## Drosophila melanogaster CanA-14F – Serine/threonine-protein phosphatase 2B catalytic subunit 3

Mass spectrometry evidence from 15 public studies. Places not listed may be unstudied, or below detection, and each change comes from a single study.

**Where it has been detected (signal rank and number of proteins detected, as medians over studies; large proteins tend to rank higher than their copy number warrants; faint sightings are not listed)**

• head | no. 440 of 4600 (4 studies, 140 to 1100)
• flight muscle | no. 880 of 2200 (1 study)
• preblastoderm embryo extract | no. 950 of 2500 (1 study)
• larva | no. 1400 of 5000 (1 study)
• whole body | no. 1100 of 3100 (3 studies, 920 to 1800)
• prepupa | no. 1700 of 6900 (1 study)
• female reproductive tract | no. 880 of 1700 (1 study)
• S2R+ cells | no. 2200 of 4200 (1 study)

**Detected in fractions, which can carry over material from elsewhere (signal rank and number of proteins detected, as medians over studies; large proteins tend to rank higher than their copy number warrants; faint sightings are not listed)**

• brain, mitochondria | no. 360 of 2000 (1 study)

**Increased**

• dissected guts of adult female Drosophila melanogaster; P. entomophila infection (16 h) vs uninfected: 1.7× (n=5)
• indirect flight muscles of adult Drosophila melanogaster; salm knockdown vs wild type: 1.6× (n=2)

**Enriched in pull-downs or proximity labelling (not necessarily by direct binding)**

• anti-GFP pull-downs from salivary glands of third instar Drosophila melanogaster larvae; MIM-Emerald pull-down vs yw control pull-down: 3.7× (n=4)

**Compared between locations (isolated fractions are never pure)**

• Drosophila melanogaster; jump muscle vs flight muscle: 1.6× higher (n=2)